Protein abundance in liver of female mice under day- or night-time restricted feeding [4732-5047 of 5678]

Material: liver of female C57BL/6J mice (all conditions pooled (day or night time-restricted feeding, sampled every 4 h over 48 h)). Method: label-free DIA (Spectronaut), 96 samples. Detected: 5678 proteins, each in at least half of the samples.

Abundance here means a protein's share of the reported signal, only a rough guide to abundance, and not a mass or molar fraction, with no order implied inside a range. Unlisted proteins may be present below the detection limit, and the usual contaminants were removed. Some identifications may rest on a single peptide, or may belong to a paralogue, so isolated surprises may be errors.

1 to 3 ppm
{"symbol": "A0A087WQH8", "protein name": ""}
{"symbol": "Abcd1", "protein name": "ATP-binding cassette sub-family D member 1"}
{"symbol": "Abi3", "protein name": "ABI gene family member 3"}
{"symbol": "Acbd6", "protein name": "Acyl-CoA-binding domain-containing protein 6"}
{"symbol": "Actr8", "protein name": "Actin-related protein 8"}
{"symbol": "Adam17", "protein name": "Disintegrin and metalloproteinase domain-containing protein 17"}
{"symbol": "Adipor2", "protein name": "Adiponectin receptor protein 2"}
{"symbol": "Agpat5", "protein name": "1-acyl-sn-glycerol-3-phosphate acyltransferase epsilon"}
{"symbol": "Aif1", "protein name": "Allograft inflammatory factor 1"}
{"symbol": "Akap10", "protein name": "A-kinase anchor protein 10, mitochondrial"}
{"symbol": "Alg3", "protein name": "Dol-P-Man:Man(5)GlcNAc(2)-PP-Dol alpha-1,3-mannosyltransferase"}
{"symbol": "Alkbh6", "protein name": "Probable RNA/DNA demethylase ALKBH6"}
{"symbol": "Als2cl", "protein name": "ALS2 C-terminal-like protein"}
{"symbol": "Ate1", "protein name": "Arginyl-tRNA--protein transferase 1"}
{"symbol": "Atp6v0a2", "protein name": "V-type proton ATPase 116 kDa subunit a 2"}
{"symbol": "Atxn1", "protein name": "Ataxin-1"}
{"symbol": "B4gat1", "protein name": "Beta-1,4-glucuronyltransferase 1"}
{"symbol": "Becn1", "protein name": "Beclin-1"}
{"symbol": "Bloc1s4", "protein name": "Biogenesis of lysosome-related organelles complex 1 subunit 4"}
{"symbol": "Bpnt2", "protein name": "Golgi-resident adenosine 3',5'-bisphosphate 3'-phosphatase"}
{"symbol": "Brix1", "protein name": "Ribosome biogenesis protein BRX1 homolog"}
{"symbol": "Brox", "protein name": "BRO1 domain-containing protein BROX"}
{"symbol": "Bsdc1", "protein name": "BSD domain-containing protein 1"}
{"symbol": "C9", "protein name": "Complement component C9"}
{"symbol": "Camta1/Camta2", "protein name": "Calmodulin-binding transcription activator 1"}
{"symbol": "Cbr3", "protein name": "Carbonyl reductase [NADPH] 3"}
{"symbol": "Cd14", "protein name": "Monocyte differentiation antigen CD14"}
{"symbol": "Cdc16", "protein name": "Cell division cycle protein 16 homolog"}
{"symbol": "Cdk17", "protein name": "Cyclin-dependent kinase 17"}
{"symbol": "Cdk2", "protein name": "Cyclin-dependent kinase 2"}
{"symbol": "Chd8", "protein name": "Chromodomain-helicase-DNA-binding protein 8"}
{"symbol": "Clcn4", "protein name": "H(+)/Cl(-) exchange transporter 4"}
{"symbol": "Cldn1", "protein name": "Claudin-1"}
{"symbol": "Cog6", "protein name": "Conserved oligomeric Golgi complex subunit 6"}
{"symbol": "Crlf3", "protein name": "Cytokine receptor-like factor 3"}
{"symbol": "Crp", "protein name": "C-reactive protein"}
{"symbol": "Ctu1", "protein name": "Cytoplasmic tRNA 2-thiolation protein 1"}
{"symbol": "Cyb5r1", "protein name": "NADH-cytochrome b5 reductase 1"}
{"symbol": "D3Ertd751e", "protein name": "UPF0462 protein C4orf33 homolog"}
{"symbol": "D3Z1F9", "protein name": ""}
{"symbol": "Dhx32", "protein name": "Putative pre-mRNA-splicing factor ATP-dependent RNA helicase DHX32"}
{"symbol": "Dhx35", "protein name": "Probable ATP-dependent RNA helicase DHX35"}
{"symbol": "Dlg3", "protein name": "Disks large homolog 3"}
{"symbol": "Dnajc22", "protein name": "DnaJ homolog subfamily C member 22"}
{"symbol": "Dnmt1", "protein name": "DNA (cytosine-5)-methyltransferase 1"}
{"symbol": "Dpagt1", "protein name": "UDP-N-acetylglucosamine--dolichyl-phosphate N-acetylglucosaminephosphotransferase"}
{"symbol": "Dpf2", "protein name": "Zinc finger protein ubi-d4"}
{"symbol": "Dph1", "protein name": "2-(3-amino-3-carboxypropyl)histidine synthase subunit 1"}
{"symbol": "Dpt", "protein name": "Dermatopontin"}
{"symbol": "Eef2k", "protein name": "Eukaryotic elongation factor 2 kinase"}
{"symbol": "Efnb1", "protein name": "Ephrin-B1"}
{"symbol": "Eif2ak2", "protein name": "Interferon-induced, double-stranded RNA-activated protein kinase"}
{"symbol": "Ell", "protein name": "RNA polymerase II elongation factor ELL"}
{"symbol": "Elp5", "protein name": "Elongator complex protein 5"}
{"symbol": "Ensa", "protein name": "Alpha-endosulfine"}
{"symbol": "Exoc6b", "protein name": "Exocyst complex component 6B"}
{"symbol": "Exog", "protein name": "Nuclease EXOG, mitochondrial"}
{"symbol": "Fam25a", "protein name": "Protein FAM25A"}
{"symbol": "Fbxo21", "protein name": "F-box only protein 21"}
{"symbol": "Fbxo7", "protein name": "F-box only protein 7"}
{"symbol": "Fhod1", "protein name": "FH1/FH2 domain-containing protein 1"}
{"symbol": "Fmnl2", "protein name": "Formin-like protein 2"}
{"symbol": "Fnbp1l", "protein name": "Formin-binding protein 1-like"}
{"symbol": "Frg1", "protein name": "Protein FRG1"}
{"symbol": "Frrs1", "protein name": "Ferric-chelate reductase 1"}
{"symbol": "Gatb", "protein name": "Glutamyl-tRNA(Gln) amidotransferase subunit B, mitochondrial"}
{"symbol": "Gbp2b", "protein name": "Guanylate binding protein 1"}
{"symbol": "Ggh", "protein name": "Gamma-glutamyl hydrolase"}
{"symbol": "Gjb2", "protein name": "Gap junction beta-2 protein"}
{"symbol": "Gpat3", "protein name": "Glycerol-3-phosphate acyltransferase 3"}
{"symbol": "Gpkow", "protein name": "G-patch domain and KOW motifs-containing protein"}
{"symbol": "Gsk3a", "protein name": "Glycogen synthase kinase-3 alpha"}
{"symbol": "H2-T24", "protein name": "MHC class I cell surface glycoprotein"}
{"symbol": "Hbb-bh1", "protein name": "Hemoglobin subunit beta-H1"}
{"symbol": "Hk2", "protein name": "Hexokinase-2"}
{"symbol": "Hsbp1", "protein name": "Heat shock factor-binding protein 1"}
{"symbol": "Ifi30", "protein name": "Gamma-interferon-inducible lysosomal thiol reductase"}
{"symbol": "Igf1", "protein name": "Insulin-like growth factor 1"}
{"symbol": "Ikbke", "protein name": "Inhibitor of nuclear factor kappa-B kinase subunit epsilon"}
{"symbol": "Kcmf1", "protein name": "E3 ubiquitin-protein ligase KCMF1"}
{"symbol": "Klb", "protein name": "Beta-klotho"}
{"symbol": "Klhl25", "protein name": "Kelch-like protein 25"}
{"symbol": "Lect2", "protein name": "Leukocyte cell-derived chemotaxin-2"}
{"symbol": "Lgals3", "protein name": "Galectin-3"}
{"symbol": "Lyrm7", "protein name": "Complex III assembly factor LYRM7"}
{"symbol": "Me2", "protein name": "NAD-dependent malic enzyme, mitochondrial"}
{"symbol": "Med23", "protein name": "Mediator of RNA polymerase II transcription subunit 23"}
{"symbol": "Mfsd1", "protein name": "Lysosomal dipeptide transporter MFSD1"}
{"symbol": "Micall2", "protein name": "MICAL-like protein 2"}
{"symbol": "Mlst8", "protein name": "Target of rapamycin complex subunit LST8"}
{"symbol": "Mndal", "protein name": "Myeloid cell nuclear differentiation antigen-like protein"}
{"symbol": "Morf4l1", "protein name": "Mortality factor 4-like protein 1"}
{"symbol": "Mre11", "protein name": "Double-strand break repair protein MRE11"}
{"symbol": "Mrpl20", "protein name": "Large ribosomal subunit protein bL20m"}
{"symbol": "Mrpl33", "protein name": "Large ribosomal subunit protein bL33m"}
{"symbol": "Mtg1", "protein name": "Mitochondrial ribosome-associated GTPase 1"}
{"symbol": "Mtmr6", "protein name": "Phosphatidylinositol-3,5-bisphosphate 3-phosphatase MTMR6"}
{"symbol": "Mul1", "protein name": "Mitochondrial ubiquitin ligase activator of NFKB 1"}
{"symbol": "Myh2", "protein name": "Myosin-2"}
{"symbol": "Ndufaf5", "protein name": "Arginine-hydroxylase NDUFAF5, mitochondrial"}
{"symbol": "Nectin1", "protein name": "Nectin-1"}
{"symbol": "Nefl/Nefm/Ina", "protein name": "Neurofilament light polypeptide"}
{"symbol": "Nexn", "protein name": "Nexilin"}
{"symbol": "Nlrp6", "protein name": "NACHT, LRR and PYD domains-containing protein 6"}
{"symbol": "Noc4l", "protein name": "Nucleolar complex protein 4 homolog"}
{"symbol": "Nol9", "protein name": "Polynucleotide 5'-hydroxyl-kinase NOL9"}
{"symbol": "Nop10", "protein name": "H/ACA ribonucleoprotein complex subunit 3"}
{"symbol": "Nop14", "protein name": "Nucleolar protein 14"}
{"symbol": "Nostrin", "protein name": "Nostrin"}
{"symbol": "Nrbp2", "protein name": "Nuclear receptor-binding protein 2"}
{"symbol": "Nup37", "protein name": "Nucleoporin Nup37"}
{"symbol": "Oas1a", "protein name": "2'-5'-oligoadenylate synthase 1A"}
{"symbol": "Oit3", "protein name": "Oncoprotein-induced transcript 3 protein"}
{"symbol": "P03977", "protein name": "Ig kappa chain V-III region 50S10.1"}
{"symbol": "P4ha1", "protein name": "Prolyl 4-hydroxylase subunit alpha-1"}
{"symbol": "Paox", "protein name": "Peroxisomal N(1)-acetyl-spermine/spermidine oxidase"}
{"symbol": "Parg", "protein name": "Poly(ADP-ribose) glycohydrolase"}
{"symbol": "Pcsk6", "protein name": "Proprotein convertase subtilisin/kexin type 6"}
{"symbol": "Pglyrp2", "protein name": "N-acetylmuramoyl-L-alanine amidase"}
{"symbol": "Pgs1", "protein name": "CDP-diacylglycerol--glycerol-3-phosphate 3-phosphatidyltransferase, mitochondrial"}
{"symbol": "Phykpl", "protein name": "5-phosphohydroxy-L-lysine phospho-lyase"}
{"symbol": "Pigu", "protein name": "GPI-anchor transamidase component PIGU"}
{"symbol": "Pik3ca", "protein name": "Phosphatidylinositol 4,5-bisphosphate 3-kinase catalytic subunit alpha isoform"}
{"symbol": "Plcb1", "protein name": "1-phosphatidylinositol 4,5-bisphosphate phosphodiesterase beta-1"}
{"symbol": "Pold2", "protein name": "DNA polymerase delta subunit 2"}
{"symbol": "Polr2g", "protein name": "DNA-directed RNA polymerase II subunit RPB7"}
{"symbol": "Pomt1", "protein name": "Protein O-mannosyl-transferase 1"}
{"symbol": "Ppp1r3b", "protein name": "Protein phosphatase 1 regulatory subunit 3B"}
{"symbol": "Ppp1r8", "protein name": "Nuclear inhibitor of protein phosphatase 1"}
{"symbol": "Ppp4r3b", "protein name": "Serine/threonine-protein phosphatase 4 regulatory subunit 3B"}
{"symbol": "Prxl2c", "protein name": "Peroxiredoxin-like 2C"}
{"symbol": "Psd3", "protein name": "PH and SEC7 domain-containing protein 3"}
{"symbol": "Psph", "protein name": "Phosphoserine phosphatase"}
{"symbol": "Pus10", "protein name": "tRNA pseudouridine synthase Pus10"}
{"symbol": "Q9D9H8", "protein name": "Mitochondrial protein C2orf69 homolog"}
{"symbol": "Rab5if", "protein name": "GEL complex subunit OPTI"}
{"symbol": "Ralb", "protein name": "Ras-related protein Ral-B"}
{"symbol": "Ranbp3", "protein name": "Ran-binding protein 3"}
{"symbol": "Ranbp9", "protein name": "Ran-binding protein 9"}
{"symbol": "Rap2c", "protein name": "Ras-related protein Rap-2c"}
{"symbol": "Rasa3", "protein name": "Ras GTPase-activating protein 3"}
{"symbol": "Rcc1l", "protein name": "RCC1-like G exchanging factor-like protein"}
{"symbol": "Ric1", "protein name": "Guanine nucleotide exchange factor subunit RIC1"}
{"symbol": "Rit1", "protein name": "GTP-binding protein Rit1"}
{"symbol": "Robo1", "protein name": "Roundabout homolog 1"}
{"symbol": "Rp2", "protein name": "Protein XRP2"}
{"symbol": "Sbno1", "protein name": "Protein strawberry notch homolog 1"}
{"symbol": "Septin6", "protein name": "Septin-6"}
{"symbol": "Sf3b4", "protein name": "Splicing factor 3B subunit 4"}
{"symbol": "Sh3pxd2a", "protein name": "SH3 and PX domain-containing protein 2A"}
{"symbol": "Sirt4", "protein name": "NAD-dependent protein lipoamidase sirtuin-4, mitochondrial"}
{"symbol": "Slc17a2", "protein name": "Sodium-dependent phosphate transport protein 3"}
{"symbol": "Slc25a24", "protein name": "Mitochondrial adenyl nucleotide antiporter SLC25A24"}
{"symbol": "Slc30a1", "protein name": "Proton-coupled zinc antiporter SLC30A1"}
{"symbol": "Slc38a10", "protein name": "Solute carrier family 38 member 10"}
{"symbol": "Smad1", "protein name": "Mothers against decapentaplegic homolog 1"}
{"symbol": "Smim12", "protein name": "Small integral membrane protein 12"}
{"symbol": "Smoc1", "protein name": "SPARC-related modular calcium-binding protein 1"}
{"symbol": "Smug1", "protein name": "Single-strand selective monofunctional uracil DNA glycosylase"}
{"symbol": "Spg21", "protein name": "Maspardin"}
{"symbol": "Srcap", "protein name": "Snf2-related CREBBP activator protein"}
{"symbol": "Srd5a1", "protein name": "3-oxo-5-alpha-steroid 4-dehydrogenase 1"}
{"symbol": "Srgap2", "protein name": "SLIT-ROBO Rho GTPase-activating protein 2"}
{"symbol": "Stard7", "protein name": "StAR-related lipid transfer protein 7, mitochondrial"}
{"symbol": "Stk11", "protein name": "Serine/threonine-protein kinase STK11"}
{"symbol": "Ston1", "protein name": "Stonin-1"}
{"symbol": "Syt1", "protein name": "Synaptotagmin-1"}
{"symbol": "Tacc1", "protein name": "Transforming acidic coiled-coil-containing protein 1"}
{"symbol": "Tbc1d22a", "protein name": "TBC1 domain family member 22A"}
{"symbol": "Tbk1", "protein name": "Serine/threonine-protein kinase TBK1"}
{"symbol": "Timm10b", "protein name": "Mitochondrial import inner membrane translocase subunit Tim10 B"}
{"symbol": "Tmed1", "protein name": "Transmembrane emp24 domain-containing protein 1"}
{"symbol": "Tmem102", "protein name": "Transmembrane protein 102"}
{"symbol": "Tmem147", "protein name": "BOS complex subunit TMEM147"}
{"symbol": "Tmem41b", "protein name": "Transmembrane protein 41B"}
{"symbol": "Tmem63b", "protein name": "Mechanosensitive cation channel TMEM63B"}
{"symbol": "Tmx4", "protein name": "Thioredoxin-related transmembrane protein 4"}
{"symbol": "Trafd1", "protein name": "TRAF-type zinc finger domain-containing protein 1"}
{"symbol": "Trappc9", "protein name": "Trafficking protein particle complex subunit 9"}
{"symbol": "Trim23", "protein name": "E3 ubiquitin-protein ligase TRIM23"}
{"symbol": "Tssc4", "protein name": "U5 small nuclear ribonucleoprotein TSSC4"}
{"symbol": "Ttc19", "protein name": "Tetratricopeptide repeat protein 19, mitochondrial"}
{"symbol": "Ttyh2", "protein name": "Protein tweety homolog 2"}
{"symbol": "Txnrd3", "protein name": "Thioredoxin reductase 3"}
{"symbol": "Unc119b", "protein name": "Protein unc-119 homolog B"}
{"symbol": "Urb2", "protein name": "URB2 ribosome biogenesis 2 homolog (S. cerevisiae)"}
{"symbol": "Usp46", "protein name": "Ubiquitin carboxyl-terminal hydrolase 46"}
{"symbol": "Utp14a", "protein name": "U3 small nucleolar RNA-associated protein 14 homolog A"}
{"symbol": "Vcam1", "protein name": "Vascular cell adhesion protein 1"}
{"symbol": "Vipas39", "protein name": "Spermatogenesis-defective protein 39 homolog"}
{"symbol": "Vps33b", "protein name": "Vacuolar protein sorting-associated protein 33B"}
{"symbol": "Wac", "protein name": "WW domain-containing adapter protein with coiled-coil"}
{"symbol": "Wdr12", "protein name": "Ribosome biogenesis protein WDR12"}
{"symbol": "Wdr46", "protein name": "WD repeat-containing protein 46"}
{"symbol": "Wtap", "protein name": "Pre-mRNA-splicing regulator WTAP"}
{"symbol": "Wwp1", "protein name": "NEDD4-like E3 ubiquitin-protein ligase WWP1"}
{"symbol": "Xrcc1", "protein name": "DNA repair protein XRCC1"}
{"symbol": "Yy1", "protein name": "Transcriptional repressor protein YY1"}
{"symbol": "Znf148", "protein name": "Zinc finger protein 148"}
{"symbol": "Znf622", "protein name": "Cytoplasmic 60S subunit biogenesis factor ZNF622"}

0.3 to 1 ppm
{"gene": "Abitram", "protein": "Protein Abitram"}
{"gene": "Acrbp", "protein": "Acrosin-binding protein"}
{"gene": "Acta1", "protein": "Actin, alpha skeletal muscle"}
{"gene": "Angptl3", "protein": "Angiopoietin-related protein 3"}
{"gene": "Ano10", "protein": "Anoctamin-10"}
{"gene": "Ano6", "protein": "Anoctamin-6"}
{"gene": "Ap5s1", "protein": "Adaptor-related protein 5 complex, sigma 1 subunit"}
{"gene": "Apbb1ip", "protein": "Amyloid beta A4 precursor protein-binding family B member 1-interacting protein"}
{"gene": "Arln", "protein": "Sarcoplasmic/endoplasmic reticulum calcium ATPase regulator ARLN"}
{"gene": "Asah2", "protein": "Neutral ceramidase"}
{"gene": "Atf7ip", "protein": "Activating transcription factor 7-interacting protein 1"}
{"gene": "Atp2a1", "protein": "Sarcoplasmic/endoplasmic reticulum calcium ATPase 1"}
{"gene": "Atp2c1", "protein": "Calcium-transporting ATPase"}
{"gene": "Atrn", "protein": "Attractin"}
{"gene": "Atxn3", "protein": "Ataxin-3"}
{"gene": "Bmp2k", "protein": "BMP-2-inducible protein kinase"}
{"gene": "Bms1", "protein": "BMS1 homolog, ribosome assembly protein (Yeast)"}
{"gene": "Brd2", "protein": "Bromodomain-containing protein 2"}
{"gene": "Card19", "protein": "Caspase recruitment domain-containing protein 19"}
{"gene": "Carmil1", "protein": "F-actin-uncapping protein LRRC16A"}
{"gene": "Ccdc86", "protein": "Coiled-coil domain-containing protein 86"}
{"gene": "Cd2bp2", "protein": "CD2 antigen cytoplasmic tail-binding protein 2"}
{"gene": "Cd300lg", "protein": "CMRF35-like molecule 9"}
{"gene": "Cdc42bpg", "protein": "Serine/threonine-protein kinase MRCK gamma"}
{"gene": "Cdh13", "protein": "Cadherin-13"}
{"gene": "Cebpb", "protein": "CCAAT/enhancer-binding protein beta"}
{"gene": "Cep170", "protein": "Centrosomal protein of 170 kDa"}
{"gene": "Col12a1", "protein": "Collagen alpha-1(XII) chain"}
{"gene": "Col6a5", "protein": "Collagen alpha-5(VI) chain"}
{"gene": "Coq10b", "protein": "Coenzyme Q-binding protein COQ10 homolog B, mitochondrial"}
{"gene": "Coro2b", "protein": "Coronin-2B"}
{"gene": "Cox16", "protein": "Cytochrome c oxidase assembly protein COX16 homolog, mitochondrial"}
{"gene": "Csrp2", "protein": "Cysteine and glycine-rich protein 2"}
{"gene": "Cxcl12", "protein": "Stromal cell-derived factor 1"}
{"gene": "Ddx56", "protein": "Probable ATP-dependent RNA helicase DDX56"}
{"gene": "Dffa", "protein": "DNA fragmentation factor subunit alpha"}
{"gene": "Dis3l", "protein": "DIS3-like exonuclease 1"}
{"gene": "Dnlz", "protein": "DNL-type zinc finger protein"}
{"gene": "Dpy30", "protein": "Protein dpy-30 homolog"}
{"gene": "E9PYB0", "protein": ""}
{"gene": "Eed", "protein": "Polycomb protein EED"}
{"gene": "Emg1", "protein": "Ribosomal RNA small subunit methyltransferase NEP1"}
{"gene": "Fam169b", "protein": "Protein FAM169B"}
{"gene": "Fam20a", "protein": "Pseudokinase FAM20A"}
{"gene": "Fbxl20", "protein": "F-box/LRR-repeat protein 20"}
{"gene": "Fndc3b", "protein": "Fibronectin type III domain-containing protein 3B"}
{"gene": "Galc", "protein": "Galactocerebrosidase"}
{"gene": "Gata4", "protein": "Transcription factor GATA-4"}
{"gene": "Gde1", "protein": "Glycerophosphodiester phosphodiesterase 1"}
{"gene": "Gla", "protein": "Alpha-galactosidase A"}
{"gene": "Gtf2a1", "protein": "Transcription initiation factor IIA subunit 1"}
{"gene": "Hdgfl2", "protein": "Hepatoma-derived growth factor-related protein 2"}
{"gene": "Ighv4-1", "protein": "Immunoglobulin heavy variable 4-1"}
{"gene": "Itga3", "protein": "Integrin alpha-3"}
{"gene": "Kank3", "protein": "KN motif and ankyrin repeat domain-containing protein 3"}
{"gene": "Ly6e", "protein": "Lymphocyte antigen 6E"}
{"gene": "Man1b1", "protein": "Endoplasmic reticulum mannosyl-oligosaccharide 1,2-alpha-mannosidase"}
{"gene": "Mea1", "protein": "Male-enhanced antigen 1"}
{"gene": "Meak7", "protein": "MTOR-associated protein MEAK7"}
{"gene": "Med14", "protein": "Mediator of RNA polymerase II transcription subunit 14"}
{"gene": "Med29", "protein": "Mediator of RNA polymerase II transcription subunit 29"}
{"gene": "Mical3", "protein": "[F-actin]-monooxygenase MICAL3"}
{"gene": "Mrpl42", "protein": "Large ribosomal subunit protein mL42"}
{"gene": "Mrps11", "protein": "Small ribosomal subunit protein uS11m"}
{"gene": "Msr1", "protein": "Macrophage scavenger receptor types I and II"}
{"gene": "Msrb3", "protein": "Methionine-R-sulfoxide reductase B3, mitochondrial"}
{"gene": "Myl11", "protein": "Myosin regulatory light chain 11"}
{"gene": "Myl9", "protein": "Myosin regulatory light polypeptide 9"}
{"gene": "N4bp2l1", "protein": "NEDD4-binding protein 2-like 1"}
{"gene": "Ncdn", "protein": "Neurochondrin"}
{"gene": "Nfyb", "protein": "Nuclear transcription factor Y subunit beta"}
{"gene": "Nrbp1", "protein": "Nuclear receptor-binding protein"}
{"gene": "Nrp1", "protein": "Neuropilin-1"}
{"gene": "Nsun4", "protein": "5-cytosine rRNA methyltransferase NSUN4"}
{"gene": "Oasl2", "protein": "2'-5'-oligoadenylate synthase-like protein 2"}
{"gene": "Otulin", "protein": "Ubiquitin thioesterase otulin"}
{"gene": "Pea15", "protein": "Astrocytic phosphoprotein PEA-15"}
{"gene": "Pecam1", "protein": "Platelet endothelial cell adhesion molecule"}
{"gene": "Pip4p1", "protein": "Type 1 phosphatidylinositol 4,5-bisphosphate 4-phosphatase"}
{"gene": "Plcg2", "protein": "1-phosphatidylinositol 4,5-bisphosphate phosphodiesterase gamma-2"}
{"gene": "Pqbp1", "protein": "Polyglutamine-binding protein 1"}
{"gene": "Prorp", "protein": "Mitochondrial ribonuclease P catalytic subunit"}
{"gene": "Prpf38a", "protein": "Pre-mRNA-splicing factor 38A"}
{"gene": "Pwp2", "protein": "Periodic tryptophan protein 2 homolog"}
{"gene": "Pycard", "protein": "Apoptosis-associated speck-like protein containing a CARD"}
{"gene": "Rbm33", "protein": "RNA-binding protein 33"}
{"gene": "Rbm7", "protein": "RNA-binding protein 7"}
{"gene": "Rcl1", "protein": "RNA 3'-terminal phosphate cyclase-like protein"}
{"gene": "Rcor1", "protein": "REST corepressor 1"}
{"gene": "Rfc2", "protein": "Replication factor C subunit 2"}
{"gene": "Riox1", "protein": "Ribosomal oxygenase 1"}
{"gene": "Rnf113a2", "protein": "Ring finger protein 113A2"}
{"gene": "Rps19bp1", "protein": "Active regulator of SIRT1"}
{"gene": "Rrp1b", "protein": "Ribosomal RNA processing protein 1 homolog B"}
{"gene": "Selenoh", "protein": "Selenoprotein H"}
{"gene": "Sfswap", "protein": "Splicing factor, suppressor of white-apricot homolog"}
{"gene": "Slc11a2", "protein": "Natural resistance-associated macrophage protein 2"}
{"gene": "Srpk1", "protein": "SRSF protein kinase 1"}
{"gene": "Stmn1", "protein": "Stathmin"}
{"gene": "Stx16", "protein": "Syntaxin-16"}
{"gene": "Tcp11l2", "protein": "T-complex protein 11-like protein 2"}
{"gene": "Tgfb1i1", "protein": "Transforming growth factor beta-1-induced transcript 1 protein"}
{"gene": "Tgoln1", "protein": "Trans-Golgi network integral membrane protein 1"}
{"gene": "Tmem59", "protein": "Transmembrane protein 59"}
{"gene": "Tppp", "protein": "Tubulin polymerization-promoting protein"}
{"gene": "Triap1", "protein": "TP53-regulated inhibitor of apoptosis 1"}
{"gene": "Trpc4/Trpc5", "protein": "Short transient receptor potential channel 4"}
{"gene": "Tsen34", "protein": "tRNA-splicing endonuclease subunit Sen34"}
{"gene": "Tsku", "protein": "Tsukushi"}
{"gene": "Ube2b", "protein": "Ubiquitin-conjugating enzyme E2 B"}
{"gene": "Ube3b", "protein": "Ubiquitin-protein ligase E3B"}
{"gene": "V9GXK0", "protein": ""}
{"gene": "Vamp2", "protein": "Vesicle-associated membrane protein 2"}
{"gene": "Vps37a", "protein": "Vacuolar protein sorting-associated protein 37A"}
{"gene": "Vrk3", "protein": "Serine/threonine-protein kinase VRK3"}
{"gene": "Yif1a", "protein": "Protein YIF1A"}